# Arabidopsis thaliana 1,4-alpha-glucan-branching enzyme 2-2, chloroplastic/amyloplastic (SBE2.2) [Q9LZS3]

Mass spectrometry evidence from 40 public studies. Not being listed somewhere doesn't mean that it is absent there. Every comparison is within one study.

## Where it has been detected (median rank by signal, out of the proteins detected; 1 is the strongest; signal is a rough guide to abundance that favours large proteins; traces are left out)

leaf | #820 of 2800 (9 studies, middle half 770 to 960)
seedling | #1100 of 4500 (14 studies, middle half 820 to 1800)
shoot | #1100 of 4400 (5 studies, 620 to 2100)
rosette | #1100 of 3800 (3 studies, 880 to 2200)
whole plant | #1300 of 4600 (5 studies, 1100 to 1800)
leaf epidermis | #1500 of 3700 (1 study)
leaf epidermis (Arabidopsis thaliana with Fusarium graminearum) | #1700 of 3600 (1 study)
cell suspension culture | #2400 of 4800 (1 study)
root | #3700 of 5700 (2 studies, 3300 to 4000)

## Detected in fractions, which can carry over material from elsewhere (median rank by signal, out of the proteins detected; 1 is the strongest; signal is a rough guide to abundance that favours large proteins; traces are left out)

leaf, cell wall | #96 of 2300 (1 study)
cotyledon, soluble fraction | #390 of 1800 (1 study)

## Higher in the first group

whole seedlings of Arabidopsis thaliana Col-0 grown 3 days in the dark | 24 h white light vs 0 h (etiolated) | 2.6× (n=3)
whole seedlings of Arabidopsis thaliana Col-0 grown 3 days in the dark | 48 h white light vs 0 h (etiolated) | 3.8× (n=3)
whole seedlings of Arabidopsis thaliana Col-0 grown 3 days in the dark | 72 h white light vs 0 h (etiolated) | 6.8× (n=3)
whole seedlings of Arabidopsis thaliana Col-0 grown 3 days in the dark | 96 h white light vs 0 h (etiolated) | 8× (n=3)

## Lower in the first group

leaves of 28-day-old Arabidopsis thaliana plants | pNHP1 line vs wild type | 1.5× (n=3)
leaves of 28-day-old Arabidopsis thaliana plants | pNHP2 line vs wild type | 1.7× (n=3)
3-day-old Arabidopsis thaliana seedlings | bpg2 mutant with heterozygous uS10c deletion vs wild type | 1.8× (n=3)
6-day-old Arabidopsis thaliana Col-0 seedlings | lincomycin vs untreated, in Col-0 | 3.2× (n=3)
shoots of Arabidopsis thaliana seedlings | 48 h phosphate resupply vs continued phosphate starvation | 1.7× (n=4)
Arabidopsis thaliana plants | carbon starvation vs control with carbon, in atg5 knockout | 1.7× (n=4)
Arabidopsis thaliana plants | nitrogen starvation vs control with nitrogen, in atg5 knockout | 1.7× (n=4)
Arabidopsis thaliana plants | carbon starvation vs control with carbon, in atg7 knockout | 1.9× (n=4)
Arabidopsis thaliana plants | carbon starvation vs control with carbon, in atg8 nine-gene mutant | 1.5× (n=4)

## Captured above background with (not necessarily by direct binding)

pull-downs from leaves of four-week-old Arabidopsis thaliana plants 24 h after inoculation with Pseudomonas syringae pv. maculicola ES4326 | M1-linked tetraubiquitin pull-down vs monoubiquitin | quantified only in M1 chains (n=3)
pull-downs from leaves of four-week-old Arabidopsis thaliana plants 24 h after spraying with 0.5 mM salicylic acid | K48-linked tetraubiquitin pull-down vs monoubiquitin | quantified only in K48 chains (n=3)
pull-downs from leaves of four-week-old Arabidopsis thaliana plants 24 h after spraying with 0.5 mM salicylic acid | M1-linked tetraubiquitin pull-down vs monoubiquitin | quantified only in M1 chains (n=3)